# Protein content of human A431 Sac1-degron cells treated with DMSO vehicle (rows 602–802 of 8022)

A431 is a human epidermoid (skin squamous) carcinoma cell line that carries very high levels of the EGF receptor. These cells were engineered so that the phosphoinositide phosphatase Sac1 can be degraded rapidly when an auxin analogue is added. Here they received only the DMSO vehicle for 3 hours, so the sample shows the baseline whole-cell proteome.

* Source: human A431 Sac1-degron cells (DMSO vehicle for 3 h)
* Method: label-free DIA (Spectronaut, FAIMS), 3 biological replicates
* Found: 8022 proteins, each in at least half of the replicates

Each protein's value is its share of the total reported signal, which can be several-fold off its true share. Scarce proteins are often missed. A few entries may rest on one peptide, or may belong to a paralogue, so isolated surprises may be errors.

U2 small nuclear ribonucleoprotein B'' (SNRPB2): 270 ppm; GTP-binding protein 4 (GTPBP4): 270 ppm; Polyribonucleotide nucleotidyltransferase 1, mitochondrial (PNPT1): 270 ppm; Enoyl-CoA delta isomerase 1, mitochondrial (ECI1): 270 ppm; Eukaryotic translation initiation factor 4E (EIF4E): 270 ppm; Aladin (AAAS): 270 ppm; DnaJ homolog subfamily B member 11 (DNAJB11): 270 ppm; AP-2 complex subunit alpha-1 (AP2A1): 270 ppm; Transportin-1 (TNPO1): 270 ppm.
NADPH--cytochrome P450 reductase (POR): 270 ppm; Transcription elongation regulator 1 (TCERG1): 270 ppm; AP-1 complex subunit beta-1 (AP1B1): 260 ppm; ATP-dependent RNA helicase DDX42 (DDX42): 260 ppm; Coatomer subunit alpha (COPA): 260 ppm; Arginine--tRNA ligase, cytoplasmic (RARS1): 260 ppm; Apoptosis-inducing factor 1, mitochondrial (AIFM1): 260 ppm; Phospholipid-transporting ATPase VB (ATP10B): 260 ppm; Iroquois-class homeodomain protein IRX-3 (IRX3): 260 ppm.
ERO1-like protein alpha (ERO1A): 260 ppm; LIM and SH3 domain protein 1 (LASP1): 260 ppm; EF-hand domain-containing protein D2 (EFHD2): 260 ppm; Thioredoxin domain-containing protein 17 (TXNDC17): 260 ppm; Tumor-associated calcium signal transducer 2 (TACSTD2): 260 ppm; Flap endonuclease 1 (FEN1): 260 ppm; Phenylalanine--tRNA ligase beta subunit (FARSB): 260 ppm; AP-2 complex subunit beta (AP2B1): 260 ppm; Y-box-binding protein 1 (YBX1): 260 ppm.
Glutathione S-transferase omega-1 (GSTO1): 260 ppm; Tyrosine-protein kinase Yes (YES1): 260 ppm; ATP-dependent RNA helicase DDX18 (DDX18): 260 ppm; Complement component 1 Q subcomponent-binding protein, mitochondrial (C1QBP): 260 ppm; 26S proteasome non-ATPase regulatory subunit 2 (PSMD2): 260 ppm; Nuclear pore complex protein Nup98-Nup96 (NUP98): 260 ppm; Serine/threonine-protein kinase PAK 2 (PAK2): 260 ppm; Keratin, type II cytoskeletal 5 (KRT5): 260 ppm; Histone deacetylase complex subunit SAP18 (SAP18): 260 ppm.
Cyclin-dependent kinase 11A (CDK11A): 260 ppm; Transaldolase (TALDO1): 260 ppm; YLP motif-containing protein 1 (YLPM1): 260 ppm; Protein Shroom1 (SHROOM1): 250 ppm; Solute carrier family 2, facilitated glucose transporter member 1 (SLC2A1): 250 ppm; Structural maintenance of chromosomes protein 3 (SMC3): 250 ppm; Galectin-3 (LGALS3): 250 ppm; Probable rRNA-processing protein EBP2 (EBNA1BP2): 250 ppm; Ubiquitin carboxyl-terminal hydrolase 14 (USP14): 250 ppm.
Cofilin-2 (CFL2): 250 ppm; 26S proteasome non-ATPase regulatory subunit 8 (PSMD8): 250 ppm; Glycerol-3-phosphate dehydrogenase, mitochondrial (GPD2): 250 ppm; Tyrosine--tRNA ligase, cytoplasmic (YARS1): 250 ppm; BAR/IMD domain-containing adapter protein 2 (BAIAP2): 250 ppm; Eukaryotic translation initiation factor 3 subunit I (EIF3I): 250 ppm; ADP-ribosylation factor 1 (ARF1): 250 ppm; Vasodilator-stimulated phosphoprotein (VASP): 250 ppm; Serine/arginine-rich splicing factor 5 (SRSF5): 250 ppm.
Tripeptidyl-peptidase 2 (TPP2): 250 ppm; SNW domain-containing protein 1 (SNW1): 250 ppm; mRNA turnover protein 4 homolog (MRTO4): 250 ppm; DnaJ homolog subfamily C member 3 (DNAJC3): 250 ppm; UDP-glucose:glycoprotein glucosyltransferase 1 (UGGT1): 250 ppm; RNA cytidine acetyltransferase (NAT10): 250 ppm; Peptidyl-prolyl cis-trans isomerase FKBP9 (FKBP9): 250 ppm; AP-2 complex subunit mu (AP2M1): 250 ppm; Sterol carrier protein 2 (SCP2): 250 ppm.
BOS complex subunit NCLN (NCLN): 250 ppm; Hydroxysteroid dehydrogenase-like protein 2 (HSDL2): 250 ppm; Cytochrome c oxidase subunit 5A, mitochondrial (COX5A): 240 ppm; Putative RNA-binding protein Luc7-like 2 (LUC7L2): 240 ppm; Cleavage and polyadenylation specificity factor subunit 6 (CPSF6): 240 ppm; Polyglutamine-binding protein 1 (PQBP1): 240 ppm; Melanotransferrin (MELTF): 240 ppm; Serine/threonine-protein phosphatase 2A 65 kDa regulatory subunit A alpha isoform (PPP2R1A): 240 ppm; Serine/threonine-protein phosphatase 2A catalytic subunit alpha isoform (PPP2CA): 240 ppm.
Lamin tail domain-containing protein 1 (LMNTD1): 240 ppm; Scaffold attachment factor B1 (SAFB): 240 ppm; E3 UFM1-protein ligase 1 (UFL1): 240 ppm; Alkyldihydroxyacetonephosphate synthase, peroxisomal (AGPS): 240 ppm; 5'-nucleotidase (NT5E): 240 ppm; Large ribosomal subunit protein uL29 (RPL35): 240 ppm; RRP12-like protein (RRP12): 240 ppm; Probable ATP-dependent RNA helicase DDX6 (DDX6): 240 ppm; Phosphatidylethanolamine-binding protein 1 (PEBP1): 240 ppm.
MICOS complex subunit MIC60 (IMMT): 240 ppm; Nucleolar protein 56 (NOP56): 240 ppm; 2,4-dienoyl-CoA reductase [(3E)-enoyl-CoA-producing], mitochondrial (DECR1): 240 ppm; Coactosin-like protein (COTL1): 240 ppm; ATP synthase F(0) complex subunit g, mitochondrial (ATP5MG): 240 ppm; Small nuclear ribonucleoprotein G (SNRPG): 240 ppm; Protein mago nashi homolog (MAGOH): 240 ppm; Double-stranded RNA-specific adenosine deaminase (ADAR): 240 ppm; 28S rRNA (cytosine(4447)-C(5))-methyltransferase (NOP2): 240 ppm.
Serine/arginine-rich splicing factor 10 (SRSF10): 240 ppm; Nuclear pore complex protein Nup93 (NUP93): 240 ppm; Metastasis-associated protein MTA2 (MTA2): 230 ppm; Exosome complex component MTR3 (EXOSC6): 230 ppm; GrpE protein homolog 1, mitochondrial (GRPEL1): 230 ppm; cAMP-dependent protein kinase type I-alpha regulatory subunit (PRKAR1A): 230 ppm; Splicing factor U2AF 35 kDa subunit (U2AF1): 230 ppm; Lysine--tRNA ligase (KARS1): 230 ppm; ATPase inhibitor, mitochondrial (ATP5IF1): 230 ppm.
NHP2-like protein 1 (SNU13): 230 ppm; Tolloid-like protein 1 (TLL1): 230 ppm; Non-selective voltage-gated ion channel VDAC3 (VDAC3): 230 ppm; RNA-binding protein Nova-2 (NOVA2): 230 ppm; Succinate--CoA ligase [ADP-forming] subunit beta, mitochondrial (SUCLA2): 230 ppm; Ankyrin repeat and sterile alpha motif domain-containing protein 1B (ANKS1B): 230 ppm; NADH-ubiquinone oxidoreductase 75 kDa subunit, mitochondrial (NDUFS1): 230 ppm; Paired box protein Pax-5 (PAX5/PAX2): 230 ppm; Protein FAM136A (FAM136A): 230 ppm.
Large ribosomal subunit protein eL43 (RPL37A): 230 ppm; C-1-tetrahydrofolate synthase, cytoplasmic (MTHFD1): 230 ppm; Signal peptidase complex catalytic subunit SEC11A (SEC11A): 230 ppm; DBIRD complex subunit ZNF326 (ZNF326): 230 ppm; Transgelin-2 (TAGLN2): 220 ppm; Structural maintenance of chromosomes protein 1A (SMC1A): 220 ppm; Glutamine--tRNA ligase (QARS1): 220 ppm; Dihydrolipoyl dehydrogenase, mitochondrial (DLD): 220 ppm; Small ribosomal subunit protein bS1m (MRPS28): 220 ppm.
Heat shock 70 kDa protein 4 (HSPA4): 220 ppm; Pyruvate dehydrogenase E1 component subunit alpha, somatic form, mitochondrial (PDHA1): 220 ppm; Eukaryotic translation initiation factor 3 subunit D (EIF3D): 220 ppm; Glutamate-rich WD repeat-containing protein 1 (GRWD1): 220 ppm; Spermatogenesis-associated protein 31D1 (SPATA31D1): 220 ppm; RNA-binding protein 8A (RBM8A): 220 ppm; Nuclear autoantigenic sperm protein (NASP): 220 ppm; Erlin-2 (ERLIN2): 220 ppm; S-adenosylmethionine synthase isoform type-2 (MAT2A): 220 ppm.
Serine/threonine-protein phosphatase PP1-beta catalytic subunit (PPP1CB): 220 ppm; PHD finger-like domain-containing protein 5A (PHF5A): 220 ppm; Phosphoserine aminotransferase (PSAT1): 220 ppm; Septin-9 (SEPTIN9): 220 ppm; Alpha-2-macroglobulin receptor-associated protein (LRPAP1): 220 ppm; Tropomodulin-3 (TMOD3): 220 ppm; Signal recognition particle subunit SRP72 (SRP72): 220 ppm; Double-strand-break repair protein rad21-like protein 1 (RAD21L1): 220 ppm; DnaJ homolog subfamily A member 2 (DNAJA2): 220 ppm.
Acyl-coenzyme A diphosphatase NUDT19 (NUDT19): 220 ppm; Pleckstrin homology-like domain family A member 1 (PHLDA1): 220 ppm; Dynein light chain 1, cytoplasmic (DYNLL1): 220 ppm; Eukaryotic translation initiation factor 1A, X-chromosomal (EIF1AX): 220 ppm; Eukaryotic translation initiation factor 3 subunit K (EIF3K): 220 ppm; Catalase (CAT): 220 ppm; RNA helicase aquarius (AQR): 220 ppm; Methionine--tRNA ligase, cytoplasmic (MARS1): 220 ppm; Forkhead box protein K1 (FOXK1): 220 ppm.
Lupus La protein (SSB): 220 ppm; Small ribosomal subunit protein uS2m (MRPS2): 220 ppm; Vesicle-associated membrane protein-associated protein B/C (VAPB): 220 ppm; Clathrin light chain A (CLTA): 220 ppm; Vesicular integral-membrane protein VIP36 (LMAN2): 220 ppm; Small ribosomal subunit protein mS39 (PTCD3): 220 ppm; Vinculin (VCL): 220 ppm; Large ribosomal subunit protein bL12m (MRPL12): 220 ppm; Nuclear pore complex protein Nup155 (NUP155): 220 ppm.
Endothelial differentiation-related factor 1 (EDF1): 220 ppm; Cullin-associated NEDD8-dissociated protein 1 (CAND1): 220 ppm; Isocitrate dehydrogenase [NAD] subunit beta, mitochondrial (IDH3B): 210 ppm; Proteasome activator complex subunit 1 (PSME1): 210 ppm; Pre-mRNA-processing factor 40 homolog A (PRPF40A): 210 ppm; Eukaryotic translation initiation factor 2 subunit 2 (EIF2S2): 210 ppm; Structural maintenance of chromosomes flexible hinge domain-containing protein 1 (SMCHD1): 210 ppm; Adipocyte plasma membrane-associated protein (APMAP): 210 ppm; N-acetylglucosamine-6-sulfatase (GNS): 210 ppm.
Importin-7 (IPO7): 210 ppm; Serine/arginine repetitive matrix protein 1 (SRRM1): 210 ppm; Retinoid-inducible serine carboxypeptidase (SCPEP1): 210 ppm; Tubulin alpha-1C chain (TUBA1C): 210 ppm; Protein CDV3 homolog (CDV3): 210 ppm; Mitochondrial carrier homolog 2 (MTCH2): 210 ppm; Eukaryotic translation initiation factor 3 subunit G (EIF3G): 210 ppm; ATPase GET3 (GET3): 210 ppm; U3 small nucleolar RNA-interacting protein 2 (RRP9): 210 ppm.
U3 small nucleolar RNA-associated protein 15 homolog (UTP15): 210 ppm; Bifunctional methylenetetrahydrofolate dehydrogenase/cyclohydrolase, mitochondrial (MTHFD2): 210 ppm; Translationally-controlled tumor protein (TPT1): 210 ppm; Malate dehydrogenase, cytoplasmic (MDH1): 210 ppm; Keratin, type II cytoskeletal 80 (KRT80): 210 ppm; Polymerase delta-interacting protein 2 (POLDIP2): 210 ppm; Ribosomal oxygenase 1 (RIOX1): 210 ppm; 2-oxoglutarate dehydrogenase complex component E1 (OGDH): 210 ppm; Mitochondrial import inner membrane translocase subunit TIM44 (TIMM44): 210 ppm.
Lactoylglutathione lyase (GLO1): 210 ppm; Rab GDP dissociation inhibitor beta (GDI2): 210 ppm; Mitochondrial-processing peptidase subunit alpha (PMPCA): 210 ppm; Tight junction protein 1 (TJP1): 210 ppm; Pre-mRNA-processing factor 6 (PRPF6): 210 ppm; Delta-1-pyrroline-5-carboxylate synthase (ALDH18A1): 210 ppm; Small ribosomal subunit protein mS23 (MRPS23): 210 ppm; Leucine-rich repeat serine/threonine-protein kinase 1 (LRRK1): 210 ppm; GTP:AMP phosphotransferase AK3, mitochondrial (AK3): 210 ppm.
Myoferlin (MYOF): 210 ppm; Ubiquitin carboxyl-terminal hydrolase 7 (USP7): 210 ppm; Cyclic AMP-dependent transcription factor ATF-1 (ATF1): 210 ppm; Cellular tumor antigen p53 (TP53): 210 ppm; Annexin A7 (ANXA7): 210 ppm; Ribosome biogenesis protein NOP53 (NOP53): 210 ppm; Prostaglandin F2 receptor negative regulator (PTGFRN): 200 ppm; Centrosomal protein of 85 kDa-like (CEP85L): 200 ppm; U1 small nuclear ribonucleoprotein C (SNRPC): 200 ppm.
Plakophilin-3 (PKP3): 200 ppm; Phenylalanine--tRNA ligase alpha subunit (FARSA): 200 ppm; Vacuolar protein sorting-associated protein 35 (VPS35): 200 ppm.